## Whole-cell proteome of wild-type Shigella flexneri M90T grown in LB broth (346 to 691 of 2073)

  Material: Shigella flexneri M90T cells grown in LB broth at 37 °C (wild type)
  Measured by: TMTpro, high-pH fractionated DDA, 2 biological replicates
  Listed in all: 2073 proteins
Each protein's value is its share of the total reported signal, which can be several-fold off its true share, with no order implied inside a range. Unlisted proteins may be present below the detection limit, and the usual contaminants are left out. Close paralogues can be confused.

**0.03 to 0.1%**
acrA (multidrug efflux RND transporter periplasmicadaptor subunit AcrA) [QCC32596.1]; acs (acetate--CoA ligase) [QCC33233.1]; amn (AMP nucleosidase) [QCC31273.1]; ansB (L-asparaginase 2) [QCC30463.1]; aroK (shikimate kinase AroK) [QCC33859.1]; asd (aspartate-semialdehyde dehydrogenase) [QCC33814.1]; atpF (F0F1 ATP synthase subunit B) [QCC33540.1]; cpoB (cell division protein CpoB) [QCC32475.1]; cysI (assimilatory sulfite reductase (NADPH)hemoprotein subunit) [QCC30697.1]; cysM (cysteine synthase B) [QCC30921.1]; dacA (serine-type D-Ala-D-Ala carboxypeptidase) [QCC32388.1]; damX (cell division protein DamX) [QCC33861.1]; dnaN (DNA polymerase III subunit beta) [QCC33495.1]; dsbA (thiol:disulfide interchange protein DsbA) [QCC33640.1]; dsbC (bifunctional protein-disulfide) [QCC30528.1]; EKN05_002080 (E3 ubiquitin--protein ligase) [QCC30702.1]; EKN05_002980 (nucleoside-diphosphate kinase) [QCC30842.1]; EKN05_003005 (tetratricopeptide repeat protein) [QCC30847.1]; EKN05_003480 (PTS glucose transporter subunit IIA) [QCC30924.1]; EKN05_003730 (glycoside hydrolase family 32 protein) [QCC30965.1]; EKN05_003785 (DUF406 family protein) [QCC30973.1]; EKN05_004935 (E3 ubiquitin--protein ligase) [QCC31172.1]; EKN05_007295 (nitrate reductase subunit alpha) [QCC31497.1]; EKN05_007725 (Grx4 family monothiol glutaredoxin) [QCC31555.1]; EKN05_007910 (adenosine deaminase) [QCC31585.1].
EKN05_007965 (DUF945 domain-containing protein) [QCC31592.1]; EKN05_008020 (DUF1471 domain-containing protein) [QCC31602.1]; EKN05_009510 (TyrR family transcriptional regulator) [QCC31826.1]; EKN05_010675 (NAD(P)/FAD-dependent oxidoreductase) [QCC32020.1]; EKN05_010765 (ketoacyl-ACP synthase III) [QCC32037.1]; EKN05_011585 (ABC transporter ATP-binding protein) [QCC32164.1]; EKN05_012375 (ABC-F family ATPase) [QCC32291.1]; EKN05_012665 (invasion protein) [QCC32342.1]; EKN05_014325 (YbaB/EbfC family nucleoid-associated protein) [QCC32588.1]; EKN05_014335 (adenine phosphoribosyltransferase) [QCC32590.1]; EKN05_014370 (multidrug efflux RND transporter permeasesubunit) [QCC32597.1]; EKN05_014515 (hypothetical protein) [QCC32624.1]; EKN05_014845 (D-alanine--D-alanine ligase A) [QCC32681.1]; EKN05_015125 (xanthine phosphoribosyltransferase) [QCC32726.1]; EKN05_015930 (DUF3461 family protein) [QCC32861.1]; EKN05_015980 (glutamate-1-semialdehyde 2,1-aminomutase) [QCC32869.1]; EKN05_016025 (RNA polymerase-binding transcription factor DksA) [QCC32877.1]; EKN05_016105 (pyrroloquinoline quinone-dependent dehydrogenase) [QCC32891.1]; EKN05_017050 (SAM-dependent DNA methyltransferase) [QCC33049.1]; EKN05_018150 (single-stranded DNA-binding protein SSB1) [QCC33224.1]; EKN05_018380 (class I fumarate hydratase) [QCC33263.1]; EKN05_018745 (Si-specific NAD(P)(+) transhydrogenase) [QCC33316.1]; EKN05_018800 (phosphoenolpyruvate carboxylase) [QCC33324.1]; EKN05_018875 (bifunctional aspartate kinase/homoserinedehydrogenase II) [QCC33336.1]; EKN05_019200 (aldehyde dehydrogenase) [QCC33386.1].
EKN05_019255 (YibL family ribosome-associated protein) [QCC33397.1]; EKN05_020830 (glutamate--ammonia ligase) [QCC34271.1]; EKN05_021170 (insulinase family protein) [QCC33706.1]; EKN05_021600 (HlyD family secretion protein) [QCC33769.1]; EKN05_022275 (peptidylprolyl isomerase) [QCC33898.1]; EKN05_022520 (methionyl-tRNA formyltransferase) [QCC33946.1]; EKN05_022670 (oxidoreductase) [QCC33967.1]; EKN05_022685 (rod shape-determining protein) [QCC33970.1]; EKN05_023185 (penicillin-binding protein activator) [QCC34061.1]; EKN05_023490 (DUF1778 domain-containing protein) [QCC34289.1]; EKN05_023850 (ParA family protein) [QCC34325.1]; EKN05_023985 (hypothetical protein) [QCC34335.1]; EKN05_024000 (type III secretion system effectorphosphothreonine lyase) [QCC34336.1]; EKN05_024115 (E3 ubiquitin--protein ligase) [QCC34344.1]; EKN05_024435 (plasmid stabilization protein) [QCC34381.1]; EKN05_024455 (phosphatase PAP2 family protein) [QCC34385.1]; EKN05_024665 (FliI/YscN family ATPase) [QCC34404.1]; EKN05_024705 [QCC34412.1]; EKN05_024740 (type III secretion system chaperone) [QCC34418.1]; elaB (stress response protein ElaB) [QCC31042.1]; elbB (isoprenoid biosynthesis glyoxalase ElbB) [QCC34005.1]; era [QCC30789.1]; fabD (ACP S-malonyltransferase) [QCC32036.1]; fabF (beta-ketoacyl-ACP synthase II) [QCC32033.1]; fabZ (3-hydroxyacyl-ACP dehydratase FabZ) [QCC32846.1].
fdnG (formate dehydrogenase-N subunit alpha) [QCC33675.1]; fruA (PTS fructose transporter subunit IIBC) [QCC31127.1]; fruK (1-phosphofructokinase) [QCC31126.1]; fur (ferric iron uptake transcriptional regulator) [QCC32425.1]; galM (galactose-1-epimerase) [QCC32482.1]; galU (UTP--glucose-1-phosphate uridylyltransferaseGalU) [QCC31905.1]; gcvT (glycine cleavage system aminomethyltransferaseGcvT) [QCC30519.1]; glgB (1,4-alpha-glucan branching enzyme) [QCC33815.1]; glgC (glucose-1-phosphate adenylyltransferase) [QCC33817.1]; glmU (bifunctional UDP-N-acetylglucosamine) [QCC33546.1]; glnE (bifunctional [glutamate--ammonialigase]-adenylyl-L-tyrosine) [QCC30400.1]; gloA (lactoylglutathione lyase) [QCC31559.1]; glpB (glycerol-3-phosphate dehydrogenase subunit GlpB) [QCC31062.1]; glpC (anaerobic glycerol-3-phosphate dehydrogenasesubunit C) [QCC31061.1]; glpT (glycerol-3-phosphate transporter) [QCC31064.1]; gorA (glutathione-disulfide reductase) [QCC33750.1]; grxB (glutaredoxin 2) [QCC32060.1]; gshA (glutamate--cysteine ligase) [QCC30632.1]; hemB (porphobilinogen synthase) [QCC32688.1]; hemX (uroporphyrinogen-III C-methyltransferase) [QCC33589.1]; hflX [QCC33080.1]; hfq (RNA chaperone Hfq) [QCC33081.1]; hscA (Fe-S protein assembly chaperone HscA) [QCC30835.1]; ibpA (heat shock chaperone IbpA) [QCC33484.1]; ihfA (integration host factor subunit alpha) [QCC31691.1].
ilvD (dihydroxy-acid dehydratase) [QCC33562.1]; infC (translation initiation factor IF-3) [QCC31696.1]; ipaH7.8 (T3SS effector E3 ubiquitin-protein ligaseIpaH7.8) [QCC34301.1]; ipaH9.8 (T3SS effector E3 ubiquitin-protein ligaseIpaH9.8) [QCC34458.1]; ipaJ (type III secretion system effector cysteineprotease IpaJ) [QCC34430.1]; ispH (4-hydroxy-3-methylbut-2-enyl diphosphatereductase) [QCC32971.1]; katE (catalase HPII) [QCC31705.1]; kdgR (DNA-binding transcriptional regulator KdgR) [QCC31776.1]; lepB (signal peptidase I) [QCC30787.1]; ligA (NAD-dependent DNA ligase LigA) [QCC30930.1]; lipA (lipoyl synthase) [QCC32384.1]; lldR (transcriptional regulator LldR) [QCC33399.1]; lpcA (D-sedoheptulose 7-phosphate isomerase) [QCC32713.1]; lptB (lipopolysaccharide ABC transporter ATP-bindingprotein) [QCC34011.1]; ltaE (low-specificity L-threonine aldolase) [QCC32241.1]; mdoG (glucans biosynthesis protein MdoG) [QCC34198.1]; mglB (galactose/glucose ABC transportersubstrate-binding protein MglB) [QCC31144.1]; mpl (UDP-N-acetylmuramate:L-alanyl-gamma-D-glutamyl-meso-diaminopimelateligase) [QCC33137.1]; murC (UDP-N-acetylmuramate--L-alanine ligase) [QCC32920.1]; murE (UDP-N-acetylmuramoyl-L-alanyl-D-glutamate--2,6-diaminopimelate ligase) [QCC32925.1]; murG (undecaprenyldiphospho-muramoylpentapeptidebeta-N-acetylglucosaminyltransferase) [QCC32921.1]; murQ (N-acetylmuramic acid 6-phosphate etherase) [QCC30915.1]; mutS (DNA mismatch repair protein MutS) [QCC30675.1]; mxiE (AraC family transcriptional activator MxiE) [QCC34410.1]; nagB (glucosamine-6-phosphate deaminase) [QCC32420.1].
nfuA (iron-sulfur cluster biogenesis protein NfuA) [QCC33832.1]; nirD (nitrite reductase small subunit NirD) [QCC33881.1]; nlpD (murein hydrolase activator NlpD) [QCC30683.1]; opgB (phosphatidylglycerol--membrane-oligosaccharideglycerophosphotransferase) [QCC33033.1]; oppA (oligopeptide ABC transporter substrate-bindingprotein OppA) [QCC31900.1]; panC (pantoate--beta-alanine ligase) [QCC32882.1]; panD (aspartate 1-decarboxylase) [QCC32884.1]; parE (DNA topoisomerase IV subunit B) [QCC30415.1]; pckA (phosphoenolpyruvate carboxykinase (ATP)) [QCC33846.1]; pcnB (polynucleotide adenylyltransferase PcnB) [QCC32879.1]; pdxJ (pyridoxine 5'-phosphate synthase) [QCC30791.1]; pepD (cytosol nonspecific dipeptidase) [QCC32725.1]; pepP (Xaa-Pro aminopeptidase) [QCC30516.1]; pepQ (Xaa-Pro dipeptidase) [QCC33632.1]; pfkB (6-phosphofructokinase II) [QCC34172.1]; phoP (two-component system response regulator PhoP) [QCC31984.1]; plsB (glycerol-3-phosphate 1-O-acyltransferase PlsB) [QCC33207.1]; prfA (peptide chain release factor 1) [QCC31927.1]; prfC (peptide chain release factor 3) [QCC33019.1]; prlC (oligopeptidase A) [QCC33752.1]; proA (glutamate-5-semialdehyde dehydrogenase) [QCC32731.1]; proB (glutamate 5-kinase) [QCC32730.1]; pssA (CDP-diacylglycerol--serineO-phosphatidyltransferase) [QCC30770.1]; ptsG (PTS glucose transporter subunit IIBC) [QCC32027.1]; ptsH (phosphocarrier protein Hpr) [QCC30926.1].
purU (formyltetrahydrofolate deformylase) [QCC31909.1]; pyk (pyruvate kinase) [QCC31425.1]; pyrE (orotate phosphoribosyltransferase) [QCC33432.1]; rbfA (30S ribosome-binding factor RbfA) [QCC34041.1]; rcsB (transcriptional regulator RcsB) [QCC31081.1]; rdgC (recombination-associated protein RdgC) [QCC32670.1]; rfbA (glucose-1-phosphate thymidylyltransferase RfbA) [QCC31240.1]; rhlB (ATP-dependent RNA helicase RhlB) [QCC33569.1]; rimO (30S ribosomal protein S12 methylthiotransferaseRimO) [QCC32278.1]; rlmG (23S rRNA (guanine(1835)-N(2))-methyltransferaseRlmG) [QCC30376.1]; rlmL (bifunctional 23S rRNA) [QCC32165.1]; rlmN (bifunctional tRNA) [QCC30843.1]; rpmF (50S ribosomal protein L32) [QCC32039.1]; rpoZ (DNA-directed RNA polymerase subunit omega) [QCC33440.1]; rraB (ribonuclease E inhibitor RraB) [QCC33156.1]; sdaA (L-serine ammonia-lyase) [QCC31763.1]; secB (protein-export chaperone SecB) [QCC33404.1]; selD (selenide, water dikinase SelD) [QCC31735.1]; sltY (murein transglycosylase) [QCC33003.1]; smpB (SsrA-binding protein SmpB) [QCC30605.1]; speA (biosynthetic arginine decarboxylase) [QCC30484.1]; speB (agmatinase) [QCC30485.1]; srmB (ATP-dependent RNA helicase SrmB) [QCC30779.1]; tgt (tRNA guanosine(34) transglycosylase Tgt) [QCC32660.1]; thrA (bifunctional aspartate kinase/homoserinedehydrogenase I) [QCC32992.1].
thyA (thymidylate synthase) [QCC30556.1]; ttcA (tRNA 2-thiocytidine(32) synthetase TtcA) [QCC31456.1]; tyrS (tyrosine--tRNA ligase) [QCC31572.1]; ubiE (bifunctional demethylmenaquinone) [QCC33620.1]; ucpA (SDR family oxidoreductase UcpA) [QCC30916.1]; ugpB (sn-glycerol-3-phosphate ABC transportersubstrate-binding protein UgpB) [QCC33801.1]; uspF (universal stress protein UspF) [QCC31457.1]; uvrA (excinuclease ABC subunit UvrA) [QCC33223.1]; virF (AraC family invasion system transcriptionalregulator VirF) [QCC34318.1]; wzzB (LPS O-antigen chain length determinant proteinWzzB) [QCC34142.1]; ydfG (bifunctional NADP-dependent 3-hydroxy acid) [QCC31653.1]; yeiP (elongation factor P-like protein YeiP) [QCC31122.1]; yfeX (porphyrinogen peroxidase) [QCC30913.1]; yidC (membrane protein insertase YidC) [QCC33500.1].

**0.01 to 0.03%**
apbC (iron-sulfur cluster carrier protein ApbC) [QCC31182.1]; aroC (chorismate synthase) [QCC30985.1]; aroG (3-deoxy-7-phosphoheptulonate synthase AroG) [QCC32480.1]; arsC (arsenate reductase (glutaredoxin)) [QCC30863.1]; asnA (aspartate--ammonia ligase) [QCC33533.1]; cpxR (envelope stress response regulator transcriptionfactor CpxR) [QCC33690.1]; csrA (carbon storage regulator) [QCC30635.1]; cysJ (NADPH-dependent assimilatory sulfite reductaseflavoprotein subunit) [QCC30698.1]; cysN (sulfate adenylyltransferase subunit CysN) [QCC30692.1]; cysQ (3'(2'),5'-bisphosphate nucleotidase CysQ) [QCC33123.1].
dapB (4-hydroxy-tetrahydrodipicolinate reductase) [QCC32969.1]; dapE (succinyl-diaminopimelate desuccinylase) [QCC30884.1]; dcp (peptidyl-dipeptidase Dcp) [QCC31652.1]; dcyD (D-cysteine desulfhydrase) [QCC31338.1]; EKN05_000215 (SH3 domain-containing protein) [QCC30398.1]; EKN05_000220 (inorganic triphosphatase) [QCC30399.1]; EKN05_000265 (accessory factor UbiK family protein) [QCC30404.1]; EKN05_000290 (DUF1190 family protein) [QCC30409.1]; EKN05_000325 (antibiotic biosynthesis monooxygenase) [QCC30416.1]; EKN05_000360 (DNA topoisomerase 4 subunit A) [QCC30423.1].
EKN05_000595 (oxidative damage protection protein) [QCC30458.1]; EKN05_000615 (DUF2884 family protein) [QCC30462.1]; EKN05_000825 (erythrose-4-phosphate dehydrogenase) [QCC30498.1]; EKN05_001145 (bifunctional acyl-ACP--phospholipid) [QCC30547.1]; EKN05_001570 (DUF883 domain-containing protein) [QCC30620.1]; EKN05_002570 (tRNA/rRNA methyltransferase) [QCC30774.1]; EKN05_002575 (uracil-DNA glycosylase) [QCC30775.1]; EKN05_003600 (glucokinase) [QCC30943.1]; EKN05_004820 (D-lactate dehydrogenase) [QCC31158.1]; EKN05_004950 (damage-inducible protein DinI) [QCC31175.1].
EKN05_005250 (uridine kinase) [QCC31218.1]; EKN05_005410 (rhamnosyltransferase) [QCC31243.1]; EKN05_005530 (SDR family oxidoreductase) [QCC31259.1]; EKN05_005645 (YebC/PmpR family DNA-binding transcriptionalregulator) [QCC31272.1]; EKN05_006060 (porin) [QCC31325.1]; EKN05_006860 (peptide ABC transporter substrate-bindingprotein) [QCC31443.1]; EKN05_007160 (glucan biosynthesis protein D) [QCC31478.1]; EKN05_007190 (DUF3313 domain-containing protein) [QCC31483.1]; EKN05_007550 (FAD-binding oxidoreductase) [QCC31524.1]; EKN05_007685 (cyclopropane fatty acyl phospholipid synthase) [QCC31547.1].
EKN05_008580 (glutathione peroxidase) [QCC31689.1]; EKN05_009170 (GAF domain-containing protein) [QCC31781.1]; EKN05_009505 (thiol peroxidase) [QCC31825.1]; EKN05_010680 (alpha/beta hydrolase) [QCC32021.1]; EKN05_011115 (phosphatase) [QCC32090.1]; EKN05_011790 (lipid A export ATP-binding/permease MsbA) [QCC32199.1]; EKN05_011810 ((d)CMP kinase) [QCC32202.1]; EKN05_012130 (lipoprotein) [QCC32248.1]; EKN05_012625 (kinase inhibitor) [QCC32335.1]; EKN05_012630 (putative acyl-CoA thioester hydrolase) [QCC32336.1].
EKN05_013180 (asparagine synthase B) [QCC32416.1]; EKN05_013355 (Nif3-like dinuclear metal center hexamericprotein) [QCC32446.1]; EKN05_014975 (iron-sulfur cluster-binding protein) [QCC32699.1]; EKN05_014980 ((Fe-S)-binding protein) [QCC32700.1]; EKN05_016295 (peptidoglycan glycosyltransferase FtsI) [QCC32926.1]; EKN05_017440 (transcriptional regulator) [QCC33113.1]; EKN05_018105 (quinone oxidoreductase) [QCC33217.1]; EKN05_018120 (aromatic amino acid transaminase) [QCC33220.1]; EKN05_018140 (MmcQ/YjbR family DNA-binding protein) [QCC33222.1]; EKN05_019320 (rhodanese-like domain-containing protein) [QCC33406.1].
EKN05_019360 (L-threonine 3-dehydrogenase) [QCC33411.1]; EKN05_021795 (gamma-glutamyltransferase) [QCC33807.1]; EKN05_021860 (glycogen phosphorylase) [QCC33819.1]; EKN05_021890 (DeoR/GlpR family transcriptional regulator) [QCC33824.1]; EKN05_022085 (ribulose-phosphate 3-epimerase) [QCC33863.1]; EKN05_022255 (ABC transporter ATP-binding protein) [QCC33895.1]; EKN05_022525 (peptide deformylase) [QCC33947.1]; EKN05_022560 (gamma carbonic anhydrase family protein) [QCC33954.1]; emrR (multidrug efflux transporter EmrABtranscriptional repressor EmrR) [QCC30630.1]; fdhE (formate dehydrogenase accessory protein FdhE) [QCC33672.1].
fdxH (formate dehydrogenase subunit beta) [QCC33674.1]; folE (GTP cyclohydrolase I FolE) [QCC31141.1]; ftnA (non-heme ferritin) [QCC31350.1]; ftsA (cell division protein FtsA) [QCC32917.1]; ftsK (DNA translocase FtsK) [QCC32222.1]; ftsY (signal recognition particle-docking protein FtsY) [QCC33790.1]; gadC (glutamate:gamma-aminobutyrate antiporter) [QCC31514.1]; glcB (malate synthase G) [QCC30451.1]; glpX (class II fructose-bisphosphatase) [QCC33349.1]; gltB (glutamate synthase large subunit) [QCC34002.1].
gpmB (phosphoglycerate mutase GpmB) [QCC33001.1]; gpsA (NAD(P)H-dependent glycerol-3-phosphatedehydrogenase) [QCC33403.1]; gutQ (arabinose-5-phosphate isomerase GutQ) [QCC30646.1]; hemE (uroporphyrinogen decarboxylase) [QCC33293.1]; hxpB (hexitol phosphatase HxpB) [QCC31703.1]; ihfB (integration host factor subunit beta) [QCC32200.1]; kdsB (3-deoxy-manno-octulosonate cytidylyltransferase) [QCC32195.1]; ldhA (D-lactate dehydrogenase) [QCC31462.1]; lpxD (UDP-3-O-(3-hydroxymyristoyl)glucosamineN-acyltransferase) [QCC32847.1]; map (type I methionyl aminopeptidase) [QCC32858.1].
metE (5-methyltetrahydropteroyltriglutamate--homocysteineS-methyltransferase) [QCC33616.1]; mioC (FMN-binding protein MioC) [QCC33535.1]; mnmE (tRNA uridine-5-carboxymethylaminomethyl(34)synthesis GTPase MnmE) [QCC33501.1]; mnmG (tRNA uridine-5-carboxymethylaminomethyl(34)synthesis enzyme MnmG) [QCC33536.1]; moaB (molybdenum cofactor biosynthesis protein B) [QCC32327.1]; mrcA (peptidoglycan glycosyltransferase/peptidoglycanDD-transpeptidase MrcA) [QCC33853.1]; mrcB (bifunctional glycosyl transferase/transpeptidase) [QCC32873.1]; mscK (mechanosensitive channel MscK) [QCC32594.1]; mukF (chromosome partition protein MukF) [QCC32191.1]; nagC (DNA-binding transcriptional regulator NagC) [QCC32418.1].
napA (periplasmic nitrate reductase subunit alpha) [QCC31092.1]; nifJ (pyruvate:ferredoxin (flavodoxin) oxidoreductase) [QCC31458.1]; nrdR (transcriptional regulator NrdR) [QCC32653.1]; nuoE (NADH-quinone oxidoreductase subunit NuoE) [QCC31029.1]; nupC (nucleoside permease NupC) [QCC30939.1]; oxyR (DNA-binding transcriptional regulator OxyR) [QCC33317.1]; pdxB (4-phosphoerythronate dehydrogenase PdxB) [QCC30994.1]; pepT (peptidase T) [QCC32004.1]; pmbA (metalloprotease PmbA) [QCC33139.1]; pntA (Re/Si-specific NAD(P)(+) transhydrogenase subunitalpha) [QCC31603.1].
ppk1 (polyphosphate kinase 1) [QCC30857.1]; proC (pyrroline-5-carboxylate reductase) [QCC32676.1]; purC (phosphoribosylaminoimidazolesuccinocarboxamidesynthase) [QCC30879.1]; purF (amidophosphoribosyltransferase) [QCC31002.1]; purL (phosphoribosylformylglycinamidine synthase) [QCC30808.1]; pyrC (dihydroorotase) [QCC32062.1]; queA (tRNA preQ1(34) S-adenosylmethionineribosyltransferase-isomerase QueA) [QCC32661.1]; rfbD (dTDP-4-dehydrorhamnose reductase) [QCC31239.1]; ribB (3,4-dihydroxy-2-butanone-4-phosphate synthase) [QCC30405.1]; ribE (riboflavin synthase) [QCC31546.1].
rihA (pyrimidine-specific ribonucleoside hydrolaseRihA) [QCC32405.1]; rlmE (23S rRNA (uridine(2552)-2'-O)-methyltransferaseRlmE) [QCC34032.1]; rlmI (23S rRNA (cytosine(1962)-C(5))-methyltransferaseRlmI) [QCC32145.1]; rlpA (endolytic peptidoglycan transglycosylase RlpA) [QCC32389.1]; rluC (23S rRNA pseudouridine(955/2504/2580) synthaseRluC) [QCC32042.1]; robA (MDR efflux pump AcrAB transcriptional activatorRobA) [QCC33000.1]; rplP (50S ribosomal protein L16) [QCC33920.1]; rpmD (50S ribosomal protein L30) [QCC33931.1]; rsmA [QCC32951.1]; rsmC (16S rRNA (guanine(1207)-N(2))-methyltransferaseRsmC) [QCC33023.1].
rspA (starvation-sensing protein RspA) [QCC31644.1]; sicA (type III secretion system translocator chaperoneSicA) [QCC34423.1]; slmA (nucleoid occlusion factor SlmA) [QCC33431.1]; slp (outer membrane lipoprotein Slp) [QCC34277.1]; spoT (bifunctional GTP) [QCC33441.1]; sufC (Fe-S cluster assembly ATPase SufC) [QCC31529.1]; tamB (autotransporter assembly complex protein TamB) [QCC33130.1]; tesB (acyl-CoA thioesterase II) [QCC32606.1]; thiI (tRNA 4-thiouridine(8) synthase ThiI) [QCC32643.1]; tolQ (Tol-Pal system protein TolQ) [QCC32470.1].
trmA (tRNA (uridine(54)-C5)-methyltransferase TrmA) [QCC33314.1]; trmB (tRNA (guanosine(46)-N7)-methyltransferase TrmB) [QCC30460.1]; truB (tRNA pseudouridine(55) synthase TruB) [QCC34042.1]; truD (tRNA pseudouridine(13) synthase TruD) [QCC30686.1]; tsaC (L-threonylcarbamoyladenylate synthase type 1TsaC) [QCC33951.1]; tsaD (tRNA(adenosine(37)-N6)-threonylcarbamoyltransferase complextransferase subunit TsaD) [QCC30391.1]; ubiD (4-hydroxy-3-polyprenylbenzoate decarboxylase) [QCC33628.1]; uspA (universal stress protein UspA) [QCC33754.1]; uspE (universal stress protein UspE) [QCC31446.1]; uvrD (DNA helicase II) [QCC33600.1].
virK (virulence factor VirK) [QCC34365.1]; yejK (nucleoid-associated protein YejK) [QCC31108.1]; ygfZ (tRNA-modifying protein YgfZ) [QCC30523.1]; yghA (NADP(+)-dependent aldehyde reductase) [QCC30434.1]; ygiW (OB fold stress tolerance protein YgiW) [QCC30421.1]; yieF (NAD(P)H-dependent chromate oxidoreductase YieF) [QCC33508.1]; yraP (divisome-associated lipoprotein YraP) [QCC34058.1].